Drosophila melanogaster Vap-33A – VAMP-associated protein 33kDa, isoform A [Q7KVX5]

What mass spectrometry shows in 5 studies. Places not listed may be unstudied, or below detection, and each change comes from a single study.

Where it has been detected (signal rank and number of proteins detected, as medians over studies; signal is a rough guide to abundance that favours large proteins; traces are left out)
• S2R+ cells — no. 250 of 4200 (1 study)

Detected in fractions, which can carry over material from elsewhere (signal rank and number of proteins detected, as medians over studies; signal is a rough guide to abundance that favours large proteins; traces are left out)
• embryo, nuclear matrix — no. 48 of 1300 (1 study)
• embryo, nucleus — no. 100 of 3600 (1 study)
• S2 cells, lipid droplets — no. 140 of 4100 (1 study)
• L2-4 cells, final pellet — no. 180 of 3300 (1 study)
• L2-4 cells, membranes — no. 230 of 3900 (1 study)
• L2-4 cells, soluble nuclear extract — no. 240 of 3800 (1 study)
• L2-4 cells, chromatin — no. 460 of 3400 (1 study)
• L2-4 cells, cytoplasm — no. 750 of 3300 (1 study)